## At3g08610 – NADH dehydrogenase [ubiquinone] 1 alpha subcomplex subunit 1, Arabidopsis thaliana [Q9C9Z5]

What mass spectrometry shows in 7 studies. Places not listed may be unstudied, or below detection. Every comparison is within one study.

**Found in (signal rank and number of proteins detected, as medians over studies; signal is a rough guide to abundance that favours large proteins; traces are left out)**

* seed	rank 3300 of 7800 (1 study)
* root	rank 3800 of 7600 (3 studies, 2600 to 4400)
* whole plant	rank 6900 of 10000 (1 study)

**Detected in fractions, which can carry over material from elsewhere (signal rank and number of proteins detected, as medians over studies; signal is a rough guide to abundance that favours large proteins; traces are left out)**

* root, plasma membrane	rank 720 of 4800 (1 study)

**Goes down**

* lon1-1 mutant vs wild type Col-0, in 8-day-old dark-grown seedlings of Arabidopsis thaliana: 3.6× (n=3)